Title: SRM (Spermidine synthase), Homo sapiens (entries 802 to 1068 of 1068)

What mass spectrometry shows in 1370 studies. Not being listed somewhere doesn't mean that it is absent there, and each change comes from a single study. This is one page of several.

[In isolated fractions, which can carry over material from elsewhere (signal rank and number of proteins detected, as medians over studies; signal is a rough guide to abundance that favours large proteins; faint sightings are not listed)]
• HEK293F cells, cytoplasm — rank 110 of 5700 (1 study)
• IMR-90 cells, soluble fraction — rank 160 of 7100 (1 study)
• Expi293F cells, extracellular vesicles — rank 170 of 2900 (1 study)
• foreskin fibroblasts, cytoplasm — rank 250 of 5900 (1 study)
• HEK293 cells, cytosol — rank 220 of 3500 (1 study)
• HEK293F cells, cytosol — rank 210 of 2900 (1 study)
• MHCCLM3 cells, extracellular vesicles — rank 160 of 1500 (1 study)
• THP-1 cells, culture medium — rank 210 of 2000 (1 study)
• engineered vascular tissue, ECM-enriched extract (guanidine) — rank 440 of 7800 (1 study)
• HEK293T cells, REEP5-positive ER membrane vesicles — rank 320 of 3700 (1 study)
• MIHA cells, extracellular vesicles — rank 230 of 1800 (1 study)
• MIA PaCa-2 cells, soluble fraction — rank 260 of 2000 (1 study)
• engineered vascular tissue, soluble extract — rank 530 of 8100 (1 study)
• MHCC97L cells, extracellular vesicles — rank 220 of 1500 (1 study)
• MDA-MB-231 cells, sheddome supernatant — rank 270 of 2100 (1 study)
• fibroblasts, cytosol (Homo sapiens with Murine respirovirus) — rank 480 of 5900 (1 study)
• HEK293 cells, soluble fraction — rank 410 of 4300 (1 study)
• fibroblasts, cytosol — rank 500 of 6100 (1 study)
• MM.1S cells, cell surface — rank 350 of 2900 (1 study)
• MDA-MB-231 cells, cytosol — rank 430 of 4200 (1 study)
• IMR-90 cells, insoluble fraction — rank 590 of 7300 (1 study)
• A549 cells, late endosomes (Homo sapiens with Influenza A virus) — rank 590 of 7200 (1 study)
• K562 cells, mitochondria — rank 410 of 3100 (1 study)
• Jurkat cells, extracellular vesicles — rank 480 of 4100 (2 studies)
• HEK293F cells, nucleus — rank 540 of 5100 (1 study)
• virions (Human betaherpesvirus 5 with Homo sapiens) — rank 400 of 2800 (1 study)
• NGP cells, plasma membrane — rank 580 of 5500 (1 study)
• U937 cells, culture medium — rank 370 of 2100 (1 study)
• C-33 A cells, cytoplasm — rank 400 of 2300 (1 study)
• L363 cells, cell surface — rank 480 of 3000 (1 study)
• RKO cells, culture medium — rank 440 of 2200 (1 study)
• BEAS-2B cells, cytoplasm — rank 610 of 3800 (1 study)
• HIPEC cells, extracellular vesicles (Homo sapiens with Human betaherpesvirus 5) — rank 500 of 2300 (1 study)
• RPMI 8226 cells, cell surface — rank 570 of 2900 (2 studies, 530 to 610)
• MCF7 cells, extracellular vesicles — rank 560 of 2600 (1 study)
• MDA-MB-231 cells, culture medium — rank 560 of 2700 (1 study)
• AMO-1 cells, cell surface — rank 580 of 2600 (3 studies, 440 to 690)
• HEK293T cells, microsomes — rank 900 of 6400 (1 study)
• pancreatic stellate cells, culture medium — rank 520 of 2100 (1 study)
• BLaER1 cells, chromatin — rank 790 of 4800 (1 study)
• P493-6 cells, membranes — rank 610 of 2700 (1 study)
• MEG-01 cells, secretome — rank 570 of 2300 (1 study)
• MIA PaCa-2 cells, culture medium — rank 600 of 2600 (2 studies, 470 to 740)
• HCT116 cells, cytoplasm — rank 660 of 3000 (2 studies, 400 to 910)
• vascular smooth muscle cells, extracellular vesicles — rank 750 of 3900 (1 study)
• iPSC-derived cardiac fibroblast matrix, decellularized extracellular matrix — rank 970 of 5700 (1 study)
• apoptotic bodies, extracellular vesicles — rank 610 of 2200 (1 study)
• HEK293T cells, FUS droplets — rank 630 of 2400 (1 study)
• KG-1a cells, SMA-resistant membranes — rank 670 of 2700 (1 study)
• HIPEC cells, extracellular vesicles — rank 620 of 2200 (1 study)
• glioblastoma cells, culture medium — rank 620 of 2300 (1 study)
• LAPC-4 cells, extracellular vesicles — rank 980 of 5600 (1 study)
• iPSC-derived motor neurons, synaptosomes — rank 770 of 3300 (1 study)
• HUVEC, culture medium — rank 750 of 3100 (1 study)
• fetal cortex cerebroids, cellular CHAPS-soluble fraction — rank 700 of 2700 (1 study)
• MOLM-14 cells, extracellular vesicles — rank 720 of 2800 (1 study)
• trophectoderm stem cells, extracellular vesicles — rank 660 of 2300 (1 study)
• SHEP21N cells, membranes — rank 790 of 3200 (1 study)
• 16HBE14o- cells, microvesicles — rank 870 of 3800 (1 study)
• K562 cells, NP-40-soluble fraction — rank 1100 of 5400 (1 study)
• pancreatic ductal adenocarcinoma cells, secretome — rank 830 of 3100 (1 study)
• Huh7 cells, cytoplasm — rank 1200 of 5700 (1 study)
• SK-N-BE(2)-C cells, plasma membrane — rank 1100 of 4900 (1 study)
• KE-37 cells, centrosomes — rank 900 of 3000 (1 study)
• A549 cells, early endosomes (Homo sapiens with Influenza A virus) — rank 1400 of 7400 (1 study)
• LNCaP cells, extracellular vesicles — rank 1000 of 3800 (1 study)
• neuroblastoma xenograft, plasma membrane — rank 1100 of 4500 (1 study)
• cancer-associated fibroblasts, culture medium — rank 1100 of 4100 (1 study)
• PC-3 cells, extracellular vesicles — rank 1100 of 3600 (1 study)
• ASC52telo cells, extracellular vesicles — rank 1100 of 3700 (1 study)
• angular gyrus, sarkosyl-insoluble fraction — rank 2200 of 7500 (1 study)

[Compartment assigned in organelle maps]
• cytosol — U2OS cells, Flp-In 293 cells, HFFF2 cells, HEK293 cells, SGBS adipocytes, SGBS preadipocytes, THP-1 cells, iNeurons, iPSC-CMs, CFBE41o- cells, A549 cells

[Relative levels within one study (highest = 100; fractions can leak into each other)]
• haematopoietic and lymphoid cancer cell lines 100, prostate cancer cell lines 73, skin cancer cell lines 62, pleura cancer cell lines 54, down to upper aerodigestive tract cancer cell lines 25
• MDA-MB-157 cells 100, HCC38 cells 67, CAL-51 cells 66, SUM149PT cells 61, down to HCC1143 cells 42
• hepatic stellate cells 100, liver sinusoidal endothelial cells 96, Kupffer cells 14, hepatocytes 9
• foreskin fibroblasts 100, induced pluripotent stem cells 62, embryoid bodies 49
• BEL-1 cells cell surface 100, EBV B lymphoblastoid cells cell surface 76, RS4;11 cells cell surface 68, KOPN-8 cells cell surface 63, down to BV-173 cells cell surface 17
• U-937 cells 100, Mono-Mac-6 cells 85, SET-2 cells 79, Kasumi-1 cells 77, down to OCI-AML2 cells 43
• A375 cells 100, SK-MEL-3 cells 85, RPMI-7951 cells 79, SH-4 cells 55, down to SK-MEL-1 cells 28
• striatum 100, dorsal subventricular zone 94, subplate 65, cerebral cortex 55, down to spinal cord 32
• fractions of trophectoderm stem cells: extracellular vesicles 100, whole 95, nanovesicles 21
• HuH-1 cells 100, PLC/PRF/5 cells 92, HuH-6 cells 64, HLE cells 61, down to Hep3B cells 21
• SK-MEL-2 cells 100, BLM cells 97, Jurkat cells 83, K562 cells 83, down to NCI-H2030 cells 44
• SW1990 cells 100, HPAC cells 74, PANC-1 cells 73, MIA PaCa-2 cells 62, down to AsPC-1 cells 27
• HuH-1 cells 100, PLC/PRF/5 cells 92, Huh-6 cells 64, HLE cells 61, down to Hep3B cells 21
• GIN28 cells membranes 100, GIN31 cells membranes 73, astrocytes membranes 53, GIN8 cells membranes 32
• OVSAHO cells 100, ES-2 cells 85, A2780 cells 75, KURAMOCHI cells 65, down to SK-OV-3 cells 37
• fractions of neural stem cells: cytosol 100, whole 86, nucleus 19
• K562 cells 100, MOLM-16 cells 88, NOMO-1 cells 35
• fractions of HEK293T cells: REEP5-positive ER membrane vesicles 100, whole 29, microsomes 27
• fractions of MDA-MB-231 cells: small extracellular vesicles 100, motile vesicles 59, blebbisomes 57, large extracellular vesicles 29

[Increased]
• PeS-9 (4 µM, 48 h) vs DMSO vehicle, in human 22Rv1 prostate cancer cells: 1.6× (n=3)
• EBV infection (2 days) vs uninfected, in primary B cells isolated from human peripheral blood and cultured: 1.5× (n=3)
• EBV infection (4 days) vs uninfected, in primary B cells isolated from human peripheral blood and cultured: 2× (n=3)
• EBV infection (7 days) vs uninfected, in primary B cells isolated from human peripheral blood and cultured: 1.9× (n=3)
• EBV infection (14 days) vs uninfected, in primary B cells isolated from human peripheral blood and cultured: 2.1× (n=3)
• EBV infection (28 days) vs uninfected, in primary B cells isolated from human peripheral blood and cultured: 2× (n=3)
• 7 days storage vs immediate processing, citrate tube, in large extracellular vesicles isolated from blood plasma of healthy adults: quantified only in Citrate 7 d (n=3)
• paraquat (100 µM, 24 h) vs untreated, in primary human brain microvascular endothelial cells: 1.8× (n=3)
• TNFa-mix vs untreated, in human Caco-2 cells: 1.5× (n=6)
• SARS-CoV-2 infection (24 h) vs mock, in human Calu-3 cells: 1.6× (n=3)
• 48 h after BCR stimulation vs before stimulation, in primary chronic lymphocytic leukemia B cells from peripheral blood of patients, cultured ex vivo: 1.9× (n=6)
• 96 h after BCR stimulation vs before stimulation, in primary chronic lymphocytic leukemia B cells from peripheral blood of patients, cultured ex vivo: 2.6× (n=6)
• primary colorectal cancer tumour vs normal colon tissue, in formalin-fixed paraffin-embedded tissue from colorectal cancer patients: 1.6× (n=16)
• colorectal cancer vs adenoma, in colorectal carcinoma tissue vs colorectal adenoma tissue: 1.5× (n=30)
• colorectal adenocarcinoma vs matched benign colonic mucosa, in colorectal adenocarcinoma tissue of colorectal cancer patients vs colonic mucosa of colorectal cancer patients: 1.5× (n=15)
• cortical organoids (IDMA medium) vs undifferentiated iPSCs, in 10-week cortical organoids differentiated from human induced pluripotent stem cells vs human induced pluripotent stem cells (UCLiOO017-A-1 line): 1.8× (n=3)
• active eosinophilic esophagitis vs controls without active disease, in esophageal biopsies from people: 1.6× (n=15)
• STIL vs FOXJ1-negative epithelium, in laser-microdissected epithelial cells from human fallopian tube lesions and high-grade serous carcinoma: 1.6× (n=8)
• invasive carcinoma vs FOXJ1-negative epithelium, in laser-microdissected epithelial cells from human fallopian tube lesions and high-grade serous carcinoma: 1.8× (n=6)
• ADAM12S overexpression vs ZsGreen control, in human H1688 small cell lung cancer cells stably expressing ZsGreen: 2× (n=3)
• heat shock vs control, in crude chromatin fraction of human HEK293 cells: 4.1× (n=3)
• heat shock followed by recovery vs control, in crude chromatin fraction of human HEK293 cells: 4.7× (n=3)
• Httex1 72Q vs Httex1 16Q, in urea-soluble insoluble fraction of human HEK293 cells transfected with huntingtin exon 1 constructs: 4.9× (n=3)
• Httex1 72Q-GFP vs GFP alone, in urea-soluble insoluble fraction of human HEK293 cells transfected with huntingtin exon 1 constructs: 4.3× (n=3)
• E326K GCase overexpression vs empty vector, in human Flp-In T-REx HEK293 cells inducibly expressing V5-FLAG-tagged GCase or empty vector: 1.3× (n=2)
• L444P GCase overexpression vs empty vector, in human Flp-In T-REx HEK293 cells inducibly expressing V5-FLAG-tagged GCase or empty vector: 1.3× (n=2)
• GTPBP8 knockout vs wild type, in mitochondria isolated from human HEK293 cells: 4.5× (n=3)
• MG132 vs DMSO in cysteine-free medium, in human HEK293T cells: 1.9× (n=4)
• LYSET knockout vs wild type, in lysosomes purified from human HEK293T cells: 1.8× (n=3)
• 25 µM mitragynine (24 h) vs DMSO vehicle, in human HT-29 colorectal adenocarcinoma cells: 2.1× (n=5)
• 50 µM mitragynine (24 h) vs DMSO vehicle, in human HT-29 colorectal adenocarcinoma cells: 1.7× (n=5)
• ulcer edge vs paired non-involved tissue, in ileal biopsies from patients with Crohn's disease: 1.7× (n=8)
• Inflachromene (5 days) vs untreated, in proliferative early-passage human IMR90 lung fibroblasts: 1.6× (n=3)
• ATG12 knockout vs wild type, in day-12 induced neurons derived from human H9 embryonic stem cells: 1.6× (n=3)
• Crohn's disease vs healthy control, in intestinal biopsies (ileum or colon) from newly diagnosed, treatment-naive patients and healthy controls: 1.8× (n=67)
• MYC-CCNT1 modRNA vs mock transfection, 48 h, in human pluripotent stem cell-derived 2D cardiomyocytes: 2×
• passage 0 vs day 17 of differentiation, in human induced pluripotent stem cells differentiated into keratinocytes in culture: 1.5× (n=5)
• chronic BRAF-inhibitor resistant vs parental, both DMSO-treated, in human K029A melanoma cells: 2.6× (n=3)
• day 34 vs day 22 of differentiation, in kidney organoids differentiated from human induced pluripotent stem cells: 2.8× (n=3)
• aortic valve stenosis vs mitral valve regurgitation, in left ventricular myocardial tissue of human adults: 1.6× (n=17)
• hepatocellular carcinoma tumor vs adjacent non-tumor tissue, in liver tissue from patients with hepatocellular carcinoma: 2.1× (n=124)
• lymphocyte-rich hepatocellular carcinoma vs adjacent normal tissue, in formalin-fixed paraffin-embedded liver tissue from patients with hepatocellular carcinoma: 2.4× (n=13)
• LNCaP prostate cancer cells vs benign RWPE-1 cells, both in MEM, in human LNCaP prostate cancer cells vs human RWPE-1 benign prostate epithelial cells: 1.6× (n=3)
• lung tumor vs normal tumor-adjacent tissue, in lung tissue of non-small cell lung cancer patients: 1.7× (n=25)
• stimulation (anti-CD3/CD28, IL-12, IL-18, 18 h) vs IL-2 only, in IL-2 expanded human MAIT cells isolated from blood and cultured: 1.8× (n=4)
• actinomycin D (18 h) vs untreated, in human MDA-MB-231 breast cancer cells: 1.6× (n=5)
• day 120 vs day 40 in hSYN1::dTomato+ neurons, in hSYN1::dTomato-positive cells FACS-sorted from telencephalic organoids grown from human H9 dual reporter stem cells: 3.5× (n=3)
• RMC-7977 (168 h) vs DMSO, in human PANC-1 pancreatic cancer cells: 1.6× (n=3)
• cisplatin-induced drug-resistant cells vs parental, in single human PC3 prostate cancer cells: 1.6× (n=72)
• signet ring carcinoma cells vs non-cancerous epithelial cells, in laser-microdissected cells from formalin-fixed prostate tissue of a patient with signet ring cell carcinoma: 2.8× (n=3)
• 48 h after enzymatic dissociation vs undissociated monolayer, in human induced pluripotent stem cell-derived retinal pigment epithelium monolayers: 1.5× (n=3)
• HFrEF with right ventricular dysfunction vs non-failing donor hearts, in right ventricular myocardium of human hearts: 2× (n=10)
• ST8Sia2 siRNA silencing vs transfection reagent alone, both infected with T. cruzi, in human SH-SY5Y neuroblastoma cells infected with Trypanosoma cruzi: 2× (n=3)
• chronic vs acute stimulation at day 6, in in vitro stimulated primary human T cells: 1.6× (n=3)
• early-onset Alzheimer's disease vs age-matched cognitively unimpaired younger controls, in post-mortem middle temporal lobe grey matter from human donors: 1.8× (n=11)
• IFN-γ (24 h) vs untreated control at 24 h, in human U-2 OS osteosarcoma cells: 2× (n=3)
• stage T2-T3 grade 3 vs stage Ta grade 1 tumours, in urothelial bladder cancer tissue from patients: 3.3× (n=6)
• TA shRNA knockdown vs no knockdown, both with doxycycline for 9 days, in human WaGa Merkel cell carcinoma cells: 1.7× (n=3)
• TA shRNA knockdown vs wild type (10 days), in human WaGa Merkel cell carcinoma cells: 2× (n=3)

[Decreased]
• dBET6-resistant vs parental, in human A1847 ovarian cancer cells: 1.6× (n=4)
• TWS119 (7 µmol/L) vs DMSO, in chronically stimulated human primary CD8+ T cells expanded in culture: 1.6× (n=3)
• wild-type anastellin (30 µM, 24 h) vs untreated, in conditioned basal media from primary human coronary artery smooth muscle cells: quantified only in control (n=3)
• L37AY40A mutant anastellin (30 µM, 24 h) vs untreated, in conditioned basal media from primary human coronary artery smooth muscle cells: 1.9× (n=3)
• FBL knockdown vs scrambled control, 48 h, in cultured human cells: 1.3× (n=3)
• FBL knockdown vs scrambled control, 96 h, in cultured human cells: 1.4× (n=3)
• STM METTL3 inhibitor vs DMSO, in cultured human cells: 1.4× (n=4)
• 120 days of differentiation vs undifferentiated stem cells, in human neocortex-derived neuroepithelial stem cell cultures: 2× (n=2)
• rosiglitazone vs solvent control, in adipocytes differentiated in culture from stromal vascular fraction cells of human subcutaneous adipose tissue: 1.6× (n=7)
• embryoid body differentiation vs undifferentiated stem cells, in embryoid bodies differentiated from human H9 embryonic stem cells vs human H9 embryonic stem cells: 1.3× (n=3)
• embryoid body differentiation vs undifferentiated stem cells, in embryoid bodies differentiated from human HS980 embryonic stem cells vs human HS980 embryonic stem cells: 1.4× (n=3)
• neoplastic parenchyma vs histologically healthy acinar parenchyma, in microdissected parenchymal regions of pancreas from pancreatic ductal adenocarcinoma patients: 5.3× (n=9)
• MRPS27 knockout vs wild type, in human HEK293 cells: 2.7× (n=4)
• chronic heat stress 39 °C for 1 day vs 37 °C, wild type, in human HEK293T cells: 1.5× (n=3)
• chronic heat stress 39 °C for 4 days vs 37 °C, wild type, in human HEK293T cells: 2.4× (n=3)
• chronic heat stress 39 °C for 4 days vs 37 °C, Hsp90α knockout, in human HEK293T cells: 2.4× (n=3)
• chronic heat stress 39 °C for 4 days vs 37 °C, Hsp90β knockout, in human HEK293T cells: 2.4× (n=3)
• cPDS vs untreated, in human HEK293T cells: 1.6× (n=5)
• day 12 of hepatogenic differentiation vs day 0 undifferentiated, in human induced pluripotent stem cells undergoing hepatogenic differentiation: 2.8× (n=4)
• day 12 of HC3X differentiation vs day 0 undifferentiated, in human induced pluripotent stem cells undergoing hepatogenic differentiation: 2.7× (n=4)
• day 20 of HC3X differentiation vs day 0 undifferentiated, in human induced pluripotent stem cells undergoing hepatogenic differentiation: 3.1× (n=4)
• HCMV infection (72 h) vs mock, in wild-type cells, in human HFF-1 foreskin fibroblasts: 1.5× (n=4)
• HCMV infection (72 h) vs mock, in ZAP knockout cells, in human HFF-1 foreskin fibroblasts: 1.6× (n=4)
• sodium butyrate (0.5 mM, 5 days) vs undifferentiated, in human HL-60 clone 15 cells: 1.7× (n=4)
• sodium butyrate plus IL-5 (5 days) vs undifferentiated, in human HL-60 clone 15 cells: 1.6× (n=4)
• miR-940 overexpression vs control pre-miR transfection, in human HT-1080 fibrosarcoma cells: 1.7× (n=4)
• induced hepatocytes vs iPSCs, both control, in induced hepatocytes differentiated from human iPSCs in culture vs human induced pluripotent stem cells: 3× (n=5)
• Ngn2-induced neurons (18 days) vs hiPSCs, in human hiPSC-derived Ngn2-induced neurons vs human hiPSCs: 1.7× (n=2)
• 9 days of differentiation vs undifferentiated iPSCs, in human iPSC-derived NGN2-induced glial-free excitatory neurons (igNeurons) differentiated from iPSCs: 1.7× (n=3)
• day 40 neurons vs undifferentiated iPSCs, in human iPSC-derived NGN2-induced glial-free excitatory neurons (igNeurons) differentiated from iPSCs: 4.1× (n=3)
• day 60 vs day 5 of maturation, wild type, in human iPSC-derived cardiomyocytes: 3× (n=3)
• day 17 of differentiation vs day 0, in human induced pluripotent stem cells differentiated into keratinocytes in culture: 2.3× (n=5)
• day 7 of neuronal differentiation vs undifferentiated iPSCs, in human KOLF2.1J iPSCs differentiated into neurons in culture: 1.7× (n=5)
• day 10 of neuronal differentiation vs undifferentiated iPSCs, in human KOLF2.1J iPSCs differentiated into neurons in culture: 1.6× (n=5)
• day 21 of neuronal differentiation vs undifferentiated iPSCs, in human KOLF2.1J iPSCs differentiated into neurons in culture: 1.9× (n=5)
• day 28 of neuronal differentiation vs undifferentiated iPSCs, in human KOLF2.1J iPSCs differentiated into neurons in culture: 1.7× (n=5)
• day 5 vs day 3 of doxycycline-induced NGN3 differentiation, in human NGN3-inducible iPSC-derived neurons (NGN3m line) differentiated in culture: 1.5× (n=3)
• day 4 of differentiation vs day 0 iPSCs, in human Ff-I01 iPSCs differentiated into hepatocyte-like cells in 2D culture: 2× (n=2)
• day 7 of differentiation vs day 0 iPSCs, in human Ff-I01 iPSCs differentiated into hepatocyte-like cells in 2D culture: 3× (n=3)
• day 9 of differentiation vs day 0 iPSCs, in human Ff-I01 iPSCs differentiated into hepatocyte-like cells in 2D culture: 3.3× (n=3)
• day 11 of differentiation vs day 0 iPSCs, in human Ff-I01 iPSCs differentiated into hepatocyte-like cells in 2D culture: 3.8× (n=3); this study has 3 more such comparisons
• apical-out suspension culture vs Matrigel culture, both in differentiation medium for 6 days, in human jejunal enteroids derived from adult stem cells: 1.6× (n=4)
• PMA vs untreated, in SNORD91A-inactivated cells, in human K562 cells with SNORD91A gene inactivated: 1.6× (n=4)
• day 15 of differentiation vs day 0, wild type, in human LUHMES cells differentiated towards neurons in culture: 2.3× (n=3)
• doxycycline-induced expanded PABPN1 (Ala16) vs vehicle, in soluble nuclear fraction of human MB135 myoblasts with inducible PABPN1 Ala16: 1.7× (n=3)
• acinar cell carcinoma vs normal, in formalin-fixed paraffin-embedded pancreas tissue from people: 2.2× (n=9)
• pancreatoblastoma vs normal, in formalin-fixed paraffin-embedded pancreas tissue from people: 2.7× (n=9)
• pancreatic ductal adenocarcinoma vs normal, in formalin-fixed paraffin-embedded pancreas tissue from people: 3.6× (n=9)
• 500 nM brequinar (7 days) vs DMSO, in human PaTu-8902 pancreatic cancer cells: 1.3× (n=3)
• ADAMTS9 knockout vs wild type, in human RPE-1 cell lysates: 1.3× (n=4)
• CTCF degradation by IAA (48 h) vs untreated, in human SEM B-cell acute lymphoblastic leukemia cells carrying an auxin-inducible degron on CTCF: 1.4× (n=3)
• retinoic acid in 10% FBS for 6 days vs undifferentiated, in human SH-SY5Y neuroblastoma cells: 2.3× (n=3)
• retinoic acid then retinoic acid plus TPA in 10% FBS for 6 days vs undifferentiated, in human SH-SY5Y neuroblastoma cells: 2.5× (n=3)
• retinoic acid in 3% FBS for 6 days vs undifferentiated, in human SH-SY5Y neuroblastoma cells: 2× (n=3)
• retinoic acid then retinoic acid plus TPA in 3% FBS for 6 days vs undifferentiated, in human SH-SY5Y neuroblastoma cells: 1.9× (n=3)
• leiomyosarcoma vs undifferentiated pleomorphic sarcoma, in formalin-fixed paraffin-embedded soft tissue sarcoma tumours from patients: 1.6× (n=10)
• FB23-2 (8 µM, 24 h) vs DMSO, in patient-derived SU-DIPGXIII diffuse midline glioma cells: 1.7× (n=3)
• oxaliplatin vs untreated, both with scramble siRNA, in human SW620 colorectal cancer cells: 1.9× (n=3)
• PMA-differentiated M0 macrophages vs undifferentiated THP-1 monocytes, in PMA-differentiated human THP-1 macrophages vs human THP-1 cells: 1.7× (n=3)
• prostratin vs untreated, in human U1 promonocytic cells latently infected with HIV-1: 1.3× (n=3)

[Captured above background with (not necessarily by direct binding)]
• FLAG-PLIN5(Δ461-463) pull-down vs FLAG-β-Gal pull-down, in anti-FLAG pull-downs from human AC16 cardiomyocytes: quantified only in PLIN5 Δ461-463 IP (n=3)
• StcE E447D pull-down vs unenriched lysate, in StcE E447D mucin pull-downs from human Capan-2 pancreatic cancer cell lysate vs human Capan-2 pancreatic cancer cell lysate: 13× (n=3)
• RP11-433J24.5 microprotein pull-down vs FLAG control, in anti-FLAG pull-downs from human cells expressing FLAG-tagged constructs: quantified only in RP11-433J24.5 bait (n=3)
• RPAP3 BioID vs EGFP BioID, with FBS, in streptavidin pull-downs of BioID-labelled proteins from human Flp-In T-REx 293 cells: 2.1× (n=3)
• BirA-ADAR1 p110 EAA mutant vs BirA-GFP, untreated, in BioID proximity-labeling pull-downs from human Flp-In T-REx 293 cells: quantified only in p110 EAA untreated (n=3)
• RAB5C-SAMM50 split-TurboID vs SAMM50 C-terminal half alone, steady state, in streptavidin pull-downs of biotinylated proteins from human HEK293 cells expressing split-TurboID constructs: quantified only in RAB5C-SAMM50 split (n=3)
• GFP-NRBP1 pull-down vs wild-type cells (no GFP), untreated, in anti-GFP pull-downs from human HEK293 cells: 2.2× (n=5, technical repeats)
• HA-NS1 (F103/M106, G184) pull-down vs untransfected control, in anti-HA pull-downs from human HEK293T cells: 2.4× (n=4)
• AIFM1-HA pull-down vs mock, in anti-HA pull-downs from human HEK293T AIFM1 knockout cells: quantified only in AIFM1-HA (n=4)
• AKAP2 pull-down vs empty vector pull-down, in Strep-Tactin pull-downs from human HEK293T cells: 3.1× (n=3)
• anti-FUS IP vs anti-Flag control IP, wild-type, RNase-treated lysate, in immunoprecipitates from human induced pluripotent stem cells: quantified only in WT RNase FUS IP (n=3)
• STAT1-TurboID vs TurboID-GFP, no IFN-α2, in streptavidin pull-downs of biotinylated proteins from human MRC-5/hTERT lung fibroblasts expressing TurboID fusions: 3.2× (n=3)
• StcE E447D pull-down vs unenriched lysate, in StcE E447D mucin pull-downs from human OVCAR-3 ovarian cancer cell lysate vs human OVCAR-3 ovarian cancer cell lysate: 15× (n=3)
• HA-FLAG-CCNF pull-down vs HA-FLAG-TBC1D7 pull-down, in anti-HA pull-downs from human SH-SY5Y cells stably expressing HA-FLAG-tagged proteins: 7.7× (n=3)
• NS4B BioID vs negative control, in BioID proximity-labelled proteins from human T-REx HEK293 cells: 4.7× (n=4)

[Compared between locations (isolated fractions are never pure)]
• late vs early endosomes, infected without amphotericin B, in Homo sapiens A549 cells: 3.2× higher (n=3)
• density fraction 4 (endo-lysosomal-enriched EVs) vs fraction 1 (plasma membrane-enriched EVs), in extracellular vesicles isolated by density gradient from postmortem brain tissue of individuals with Alzheimer's disease: 2× lower (n=8)
• density fraction 7 (mitochondria-enriched EVs) vs fraction 4 (endo-lysosomal-enriched EVs), in extracellular vesicles isolated by density gradient from postmortem brain tissue of individuals with Alzheimer's disease: 1.7× lower (n=8)
• density fraction 8 vs fraction 1, in extracellular vesicles isolated by density gradient from postmortem brain tissue of individuals with Alzheimer's disease: 3.5× lower (n=5)
• immune-enriched vs tumor-enriched cellular neighborhood, in archival FFPE triple-negative breast cancer tissue, laser-microdissected cellular neighborhoods: 2.1× lower (n=4)
• CAF secretome vs colorectal cancer cell secretome, in Homo sapiens culture medium: 1.6× higher (n=9)
• nucleus vs cytosol, resting cells, in Homo sapiens CD4+ T cells: 4× lower (n=3)
• membrane/organelle fraction vs cytosol, resting cells, in Homo sapiens CD4+ T cells: 3.9× lower (n=3)
• isolated cerebral vessels vs bulk cortical tissue, in cortical brain tissue of healthy adult humans: 5× lower (n=4)
• nucleus vs cytoplasm in mock-infected cells, in Homo sapiens cultured cells: 6.8× lower (n=4)
• supermeres vs extracellular vesicle pellet, 2D culture, in conditioned medium of human DiFi colorectal cancer cells: 7.3× lower (n=3)
• supermeres vs extracellular vesicle pellet, 3D culture, in conditioned medium of human DiFi colorectal cancer cells: quantified only in EV pellet 3D (n=3)
• embryonic stem cells vs foreskin fibroblasts, in Homo sapiens: 1.7× lower (n=3)
• epithelium overlying fibroblastic foci vs IPF alveoli, in laser-capture microdissected formalin-fixed lung tissue from humans: 3× lower (n=11)
• FOXJ1-positive vs FOXJ1-negative epithelium, in laser-microdissected epithelial cells from human fallopian tube lesions and high-grade serous carcinoma: 2.3× lower (n=25)
• fibroblastic foci vs IPF alveoli, in laser-capture microdissected formalin-fixed lung tissue from humans: 2.3× lower (n=12)
• fibroblasts vs iPSCs, in Homo sapiens: 1.6× higher (n=3)
• nuclear vs cytoplasmic fraction, mock-infected, in Homo sapiens foreskin fibroblasts: 24× lower (n=3)
• tumor cell regions vs cancer-associated fibroblast regions, in Homo sapiens: 2.9× lower (n=3)
• nuclear fraction vs cytoplasmic fraction, in Homo sapiens HEK293F cells: 4.1× lower (n=4)
• microsomes vs cell lysate, in human HEK293T cells expressing cleavable epitope-tagged SEC61b: 1.4× lower (n=3)
• hepatic stellate cells vs hepatocytes, in Homo sapiens: 11× higher (n=3)
• HT-29 cells vs iPSCs, in Homo sapiens: 1.3× higher (n=3)
• KURAMOCHI vs OVSAHO cells, in Homo sapiens: 1.5× lower (n=6)
• liver sinusoidal endothelial cells vs hepatocytes, in Homo sapiens: 11× higher (n=3)
• low-density vs normal-density neutrophils, both from G-CSF-treated donors, in Homo sapiens: 11× higher (n=6)
• MoVes vs small EVs, in extracellular vesicles from human MDA-MB-231 breast cancer cells: 1.6× lower (n=3)
• nucleus vs whole cell input, in human neural stem cells: 3.4× lower (n=4)
• nucleus vs cytosol, in human neural stem cells: 4.5× lower (n=4)
• hSYN1::dTomato+ neurons vs SOX2::EGFP+ progenitors at day 120, in Homo sapiens: 2.8× higher (n=3)
• islets vs exocrine tissue, non-pregnant, in Homo sapiens: 3.5× lower (n=6)
• stroma vs tumor epithelium, in Homo sapiens: 2.7× higher (n=15)
• PC3 vs 22RV1 cells, both vehicle controls in full medium, in Homo sapiens: 2.5× higher (n=2)
• RKO cells vs iPSCs, in Homo sapiens: 1.4× higher (n=3)
• small extracellular vesicles vs cell lysate, in human SW480 colorectal cancer cells: 2.3× lower (n=3)
• large extracellular vesicles vs cell lysate, in human SW480 colorectal cancer cells: 2.4× lower (n=3)
• small membrane-bound remnants vs cell lysate, in human SW480 colorectal cancer cells: 2.2× lower (n=3)
• large extracellular vesicles vs cell lysate, in human SW620 colorectal cancer cells: 1.8× lower (n=3)
• small membrane-bound remnants vs cell lysate, in human SW620 colorectal cancer cells: 2× lower (n=3)
• extruded nanovesicles vs whole cell lysate, in Homo sapiens trophectoderm stem cells: 4.9× lower (n=5)

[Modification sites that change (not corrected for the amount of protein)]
• K194 acetylation (P19623): HDAC3 knockout with catalytically inactive HDAC3 vs wild type, in human HAP1 cells: 1.7× lower (n=3)
• K277 acetylation (P19623): HDAC3 knockout with catalytically inactive HDAC3 vs wild type, in human HAP1 cells: 1.4× lower (n=3)